== Proteome of Pseudomonas putida KT2440 strain HGL0638 on glucose minimal medium without isoprenol (rows 1–241 of 1931) ==

HGL0638 is one of the Pseudomonas putida KT2440 strains from a laboratory-evolution study aimed at tolerance to isoprenol, a jet-fuel precursor. The isoprenol used in evolution carried trace formaldehyde. Cells grown in M9 glucose medium without isoprenol were analysed whole.

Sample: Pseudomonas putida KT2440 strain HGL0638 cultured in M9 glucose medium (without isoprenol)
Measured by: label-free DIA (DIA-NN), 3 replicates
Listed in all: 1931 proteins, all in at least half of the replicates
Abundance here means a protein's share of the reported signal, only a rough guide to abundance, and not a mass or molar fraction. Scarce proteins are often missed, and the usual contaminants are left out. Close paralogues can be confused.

tufB (Elongation factor Tu-B): 3.5%; oprD (Basic-amino-acid specific porin OprD): 1.2%; groEL (Chaperonin GroEL): 1.2%; atpD (ATP synthase subunit beta): 1.1%; aldB-II (Aldehyde dehydrogenase): 1.1%; frmA (S-(hydroxymethyl)glutathione dehydrogenase): 1%; atpA (ATP synthase subunit alpha): 1%; fusA (Elongation factor G 1): 0.98%; aceA (Isocitrate lyase): 0.96%; rpsA (30S ribosomal protein S1): 0.9%; acnB (Aconitate hydratase B): 0.81%; maeB (NADP-dependent malic enzyme): 0.78%; rpoC (DNA-directed RNA polymerase subunit beta'): 0.77%; acsA1 (Acetyl-coenzyme A synthetase 1): 0.74%; fliC (Flagellin): 0.73%; pedE (Quinoprotein alcohol dehydrogenase PedE): 0.72%; rpoB (DNA-directed RNA polymerase subunit beta): 0.72%; rplE (Large ribosomal subunit protein uL5): 0.7%; rplA (Large ribosomal subunit protein uL1): 0.69%; aceE (Pyruvate dehydrogenase E1 component): 0.67%; pedH (Quinoprotein alcohol dehydrogenase PedH): 0.63%; sucC (Succinate--CoA ligase [ADP-forming] subunit beta): 0.62%; dnaK (Chaperone protein DnaK): 0.61%; gltB (Glutamate synthase [NADPH] large chain): 0.59%; tig (Trigger factor): 0.56%; tsaA (Thioredoxin peroxidase): 0.56%; idh (Isocitrate dehydrogenase [NADP]): 0.54%; glnA (Glutamine synthetase): 0.52%.
rplB (Large ribosomal subunit protein uL2): 0.52%; rpsB (Small ribosomal subunit protein uS2): 0.5%; rpsD (Small ribosomal subunit protein uS4): 0.5%; rpsG (Small ribosomal subunit protein uS7): 0.5%; sucD (Succinate--CoA ligase [ADP-forming] subunit alpha): 0.5%; spoT (guanosine-3',5'-bis(diphosphate) 3'-diphosphatase): 0.5%; carB (Carbamoyl phosphate synthase large chain): 0.48%; ilvC (Ketol-acid reductoisomerase (NADP(+))): 0.45%; pnp (Polyribonucleotide nucleotidyltransferase): 0.44%; gltA (Citrate synthase): 0.44%; rplF (Large ribosomal subunit protein uL6): 0.43%; hupB (DNA-binding protein HU-beta): 0.42%; oprF (Outer membrane porin F): 0.42%; rpoA (DNA-directed RNA polymerase subunit alpha): 0.41%; htpG (Chaperone protein HtpG): 0.41%; tsf (Elongation factor Ts): 0.4%; gdhB (NAD-specific glutamate dehydrogenase): 0.4%; gap-2: 0.39%; rplD (Large ribosomal subunit protein uL4): 0.39%; gtsA (Mannose/glucose ABC transporter, glucose-binding periplasmic protein): 0.37%; rpsJ (Small ribosomal subunit protein uS10): 0.36%; aspS (Aspartate--tRNA(Asp/Asn) ligase): 0.36%; rpsH (Small ribosomal subunit protein uS8): 0.36%; oadA: 0.36%; rpsC (Small ribosomal subunit protein uS3): 0.35%; sucA (2-oxoglutarate dehydrogenase E1 component): 0.35%; rplJ (Large ribosomal subunit protein uL10): 0.35%; cysI (Sulphite reductase hemoprotein, beta subunit): 0.34%.
rplC (Large ribosomal subunit protein uL3): 0.34%; proS (Proline--tRNA ligase): 0.32%; rplP (Large ribosomal subunit protein uL16): 0.32%; deaD (ATP-dependent RNA helicase DeaD): 0.32%; rpsQ (Small ribosomal subunit protein uS17): 0.32%; rplO (Large ribosomal subunit protein uL15): 0.32%; rplN (Large ribosomal subunit protein uL14): 0.31%; rplY (Large ribosomal subunit protein bL25): 0.31%; edd (Phosphogluconate dehydratase): 0.31%; lpdG (Dihydrolipoyl dehydrogenase): 0.3%; rplL (Large ribosomal subunit protein bL12): 0.3%; gap-1: 0.3%; rplU (Large ribosomal subunit protein bL21): 0.3%; eno (Enolase): 0.29%; ndk (Nucleoside diphosphate kinase): 0.29%; sucB (Dihydrolipoyllysine-residue succinyltransferase component of 2-oxoglutarate dehydrogenase complex): 0.28%; clpB (Chaperone protein ClpB): 0.28%; cysNC (Sulfate adenylyltransferase subunit 1): 0.28%; PP_0897 (Fumarate hydratase class I): 0.28%; valS (Valine--tRNA ligase): 0.28%; rpsE (Small ribosomal subunit protein uS5): 0.28%; rplI (Large ribosomal subunit protein bL9): 0.27%; efp (Elongation factor P): 0.27%; purL (Phosphoribosylformylglycinamidine synthase): 0.27%; rpsI (Small ribosomal subunit protein uS9): 0.27%; rne (Ribonuclease E): 0.27%; PP_4870 (Azurin): 0.26%; guaA (GMP synthase [glutamine-hydrolyzing]): 0.26%.
pycA (Biotin carboxylase): 0.26%; rpsF (Small ribosomal subunit protein bS6): 0.26%; pal (Peptidoglycan-associated lipoprotein): 0.26%; rho (Transcription termination factor Rho): 0.26%; zwfA (Glucose-6-phosphate 1-dehydrogenase): 0.26%; arcA (Arginine deiminase): 0.26%; aceF (Acetyltransferase component of pyruvate dehydrogenase complex): 0.25%; rplM (Large ribosomal subunit protein uL13): 0.25%; eda (2-dehydro-3-deoxy-phosphogluconate aldolase): 0.25%; cspA-II (Nucleic acid cold-shock chaperone): 0.25%; serA (D-3-phosphoglycerate dehydrogenase): 0.24%; rplX (Large ribosomal subunit protein uL24): 0.24%; alaS (Alanine--tRNA ligase): 0.24%; ppsA (Phosphoenolpyruvate synthase): 0.24%; ileS (Isoleucine--tRNA ligase): 0.24%; rpsK (Small ribosomal subunit protein uS11): 0.23%; pqqC (Pyrroloquinoline-quinone synthase): 0.23%; braC: 0.23%; lysS (Lysine--tRNA ligase): 0.23%; fabG (3-oxoacyl-[acyl-carrier-protein] reductase): 0.23%; glyA2 (Serine hydroxymethyltransferase 2): 0.23%; sdhA (Succinate dehydrogenase flavoprotein subunit): 0.23%; ilvE (Branched-chain-amino-acid aminotransferase): 0.23%; ptxD (Phosphonate dehydrogenase): 0.23%; frmC (S-formylglutathione hydrolase): 0.23%; typA (Large ribosomal subunit assembly factor BipA): 0.22%; infB (Translation initiation factor IF-2): 0.22%; purB (Adenylosuccinate lyase): 0.22%.
atpG (ATP synthase gamma chain): 0.22%; PP_1366 (Transcriptional regulator MvaT, P16 subunit): 0.21%; rplS (Large ribosomal subunit protein bL19): 0.21%; gltI (Glutamate / aspartate ABC transporter-periplasmic binding protein): 0.21%; PP_4473 (Aspartate kinase): 0.21%; argG (Argininosuccinate synthase): 0.21%; etfB (Electron transfer flavoprotein subunit beta): 0.21%; ilvB: 0.2%; tyrS (Tyrosine--tRNA ligase): 0.2%; nusA (Transcription termination/antitermination protein NusA): 0.2%; acpP (Acyl carrier protein): 0.2%; rpsS (Small ribosomal subunit protein uS19): 0.2%; ettA (Energy-dependent translational throttle protein EttA): 0.2%; purH (Bifunctional purine biosynthesis protein PurH): 0.2%; nrdA (Ribonucleoside-diphosphate reductase): 0.2%; etfA (Electron transfer flavoprotein subunit alpha): 0.19%; arcB (Ornithine carbamoyltransferase, catabolic): 0.19%; ilvD (Dihydroxy-acid dehydratase): 0.19%; gtsD (Mannose/glucose ABC transporter-ATP binding subunit): 0.19%; pykA (Pyruvate kinase): 0.19%; argT (Lysine / arginine / ornithine ABC transporter-periplasmic binding protein): 0.19%; leuS (Leucine--tRNA ligase): 0.19%; atpF (ATP synthase subunit b): 0.18%; prs (Ribose-phosphate pyrophosphokinase): 0.18%; rplK (Large ribosomal subunit protein uL11): 0.18%; nuoG (NADH-quinone oxidoreductase subunit G): 0.18%; leuA (2-isopropylmalate synthase): 0.18%; groES (Co-chaperonin GroES): 0.18%.
tyrB (Aminotransferase): 0.17%; pgl (6-phosphogluconolactonase): 0.17%; rplQ (Large ribosomal subunit protein bL17): 0.17%; adk (Adenylate kinase): 0.17%; clpX (ATP-dependent Clp protease ATP-binding subunit ClpX): 0.17%; oprB-I (Carbohydrate-selective porin): 0.17%; thrC (Threonine synthase): 0.17%; rpsR (Small ribosomal subunit protein bS18): 0.17%; capB (Cold shock protein CapB): 0.16%; sodB (Superoxide dismutase [Fe]): 0.16%; argH (Argininosuccinate lyase): 0.16%; purF (Amidophosphoribosyltransferase): 0.16%; davD (Glutarate-semialdehyde dehydrogenase): 0.16%; trpB (Tryptophan synthase beta chain): 0.16%; guaB (Inosine-5'-monophosphate dehydrogenase): 0.16%; clpA (ATP-dependent serine protease): 0.16%; mqo1 (Probable malate:quinone oxidoreductase 1): 0.16%; argD (Acetylornithine aminotransferase): 0.16%; rpsU (Small ribosomal subunit protein bS21): 0.16%; vacB: 0.15%; rplT (Large ribosomal subunit protein bL20): 0.15%; secA (Protein translocase subunit SecA): 0.15%; rplW (Large ribosomal subunit protein uL23): 0.15%; rplR (Large ribosomal subunit protein uL18): 0.15%; glcB (Malate synthase G): 0.15%; tolB (Tol-Pal system protein TolB): 0.15%; purA (Adenylosuccinate synthetase): 0.15%; trx-2: 0.15%.
argS (Arginine--tRNA ligase): 0.15%; fda: 0.15%; ftsZ (Cell division protein FtsZ): 0.15%; gltD (Glutamate synthase (NADPH) beta subunit): 0.15%; rpsM (Small ribosomal subunit protein uS13): 0.15%; lon-II (Lon protease): 0.14%; kguE (Epimerase): 0.14%; tktA (Transketolase): 0.14%; pheT (Phenylalanine--tRNA ligase beta subunit): 0.14%; oprI (Major outer membrane lipoprotein): 0.14%; spuD (Spermidine/putrescine ABC transporter-periplasmic subunit): 0.14%; thrS (Threonine--tRNA ligase): 0.14%; nuoC (NADH-quinone oxidoreductase subunit C/D): 0.14%; dppA-III (Dipeptide ABC transporter-periplasmic binding protein): 0.14%; pyrG (CTP synthase): 0.14%; ppa (Inorganic pyrophosphatase): 0.14%; prlC (oligopeptidase A): 0.14%; asd (Aspartate-semialdehyde dehydrogenase): 0.13%; ridA (Aminoacrylate/iminopropionate hydrolase/deaminase): 0.13%; hisD (Histidinol dehydrogenase): 0.13%; sdhB (Succinate dehydrogenase iron-sulfur subunit): 0.13%; rpsL (Small ribosomal subunit protein uS12): 0.13%; gyrB (DNA gyrase subunit B): 0.13%; rpmB (Large ribosomal subunit protein bL28): 0.13%; carA (Carbamoyl phosphate synthase small chain): 0.13%; glyS (Glycine--tRNA ligase beta subunit): 0.13%; amaC (Aminotransferase): 0.13%; gyrA (DNA gyrase subunit A): 0.13%.
rdgC (Recombination-associated protein RdgC): 0.12%; lptB (Lipopolysaccharide export system ATP-binding protein LptB): 0.12%; fpr: 0.12%; ccoP-I (Cbb3-type cytochrome c oxidase subunit): 0.12%; ahpC (Alkyl hydroperoxide reductase C): 0.12%; rpsT (Small ribosomal subunit protein bS20): 0.12%; rplV (Large ribosomal subunit protein uL22): 0.12%; argC1 (N-acetyl-gamma-glutamyl-phosphate reductase 1): 0.12%; PP_3443 (Glyceraldehyde-3-phosphate dehydrogenase): 0.12%; oprE (Outer-membrane porin E): 0.12%; cysP: 0.12%; kguK (2-ketogluconokinase): 0.12%; rpsN (Small ribosomal subunit protein uS14): 0.12%; dps (DNA-binding stress protein): 0.12%; metG (Methionine--tRNA ligase): 0.12%; davT (5-aminovalerate aminotransferase DavT): 0.12%; accD (Acetyl-coenzyme A carboxylase carboxyl transferase subunit beta): 0.12%; accC (Biotin carboxylase): 0.12%; PP_0235 (Peroxidase): 0.11%; sthA (Soluble pyridine nucleotide transhydrogenase): 0.11%; cysK (Cysteine synthase): 0.11%; hemN (Coproporphyrinogen-III oxidase): 0.11%; leuC (3-isopropylmalate dehydratase large subunit): 0.11%; rpoD (RNA polymerase sigma factor RpoD): 0.11%; rpsP (Small ribosomal subunit protein bS16): 0.11%; hslU (ATP-dependent protease ATPase subunit HslU): 0.11%; rpmC (Large ribosomal subunit protein uL29): 0.11%; serS (Serine--tRNA ligase): 0.11%.
pepA (Probable cytosol aminopeptidase): 0.11%; leuB (3-isopropylmalate dehydrogenase): 0.11%; cynT (Carbonic anhydrase): 0.11%; hom (Homoserine dehydrogenase): 0.11%; gmd (GDP-mannose 4,6-dehydratase): 0.11%; pgk (Phosphoglycerate kinase): 0.1%; pqqB (Coenzyme PQQ synthesis protein B): 0.1%; nuoF (NADH-quinone oxidoreductase subunit F): 0.1%; ccoO-I (Cytochrome c oxidase subunit, cbb3-type): 0.1%; aapJ: 0.1%; hpf (Ribosome hibernation promoting factor): 0.1%; PP_2928 (Saccharopine dehydrogenase): 0.1%; hfq (RNA-binding protein Hfq): 0.1%; hisS (Histidine--tRNA ligase): 0.1%; purD (Phosphoribosylamine--glycine ligase): 0.1%; ribH (6,7-dimethyl-8-ribityllumazine synthase): 0.1%; gpmI (2,3-bisphosphoglycerate-independent phosphoglycerate mutase): 0.1%.

FrmA, the glutathione-dependent formaldehyde dehydrogenase, is among the most abundant proteins here even though no isoprenol or formaldehyde was added. The stringent-response enzyme SpoT also ranks high. The basic-amino-acid porin OprD and both PQQ alcohol dehydrogenases, PedE and PedH, are prominent as well.